# Positive-mode lipid profile of blood plasma from SARS-CoV-2-negative adult hospital patients

Plasma was collected at study entry from adults who came to hospital and had a physician-ordered SARS-CoV-2 PCR test that came back negative, and who were not admitted to intensive care. They served as the comparison group in a study of COVID-19 severity. Lipids were recovered from a lipid-retaining solid-phase extraction plate and measured by reversed-phase LC-MS in positive ion mode.

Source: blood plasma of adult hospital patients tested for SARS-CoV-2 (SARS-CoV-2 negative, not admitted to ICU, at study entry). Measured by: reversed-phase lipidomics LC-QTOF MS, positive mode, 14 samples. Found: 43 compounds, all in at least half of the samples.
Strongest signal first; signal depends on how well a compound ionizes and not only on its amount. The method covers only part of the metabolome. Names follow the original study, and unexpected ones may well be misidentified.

1. TG 16:0_18:1_18:2
2. PC 16:0_18:1
3. TG 16:0_18:1_18:1
4. PC 18:0_18:2
5. PC 16:0_22:6
6. TG 18:1_18:1_18:1
7. CE 18:2
8. TG 18:1_18:2_20:4
9. PC 18:0_20:5
10. PC 36:1
11. TG 17:0_18:1_18:2
12. CE 22:6
13. TG 52:6
14. LPC 20:4
15. CE 18:3
16. PC 18:0_20:4
17. PE 16:0_18:2
18. TG 56:3
19. PC 14:0_18:2
20. TG 16:0_18:0_18:2
21. TG 53:3
22. DG 18:0_18:1
23. TG 54:2
24. PE 18:1_18:2
25. TG 18:1_18:1_19:1
26. PE 18:0_18:1
27. TG 18:2_20:4_20:5
28. TG 16:0_20:4_22:6
29. TG 16:0_18:0_18:0
30. TG 18:2_20:4_22:6
31. LPC 17:0
32. TG 51:2
33. TG 46:2
34. Cer 18:2;O2/16:0
35. LPC 22:5
36. LPC 22:6
37. Sphingosine
38. DG 18:1_22:6
39. PC 36:2
40. CAR 14:1
41. PC 34:2
42. DG 18:2_20:5
43. S1P

The strongest signals come from triacylglycerols, phosphatidylcholines and cholesteryl esters, the main cargo and surface lipids of circulating lipoproteins. These patients were unwell enough to seek hospital care, so they are not a healthy reference population.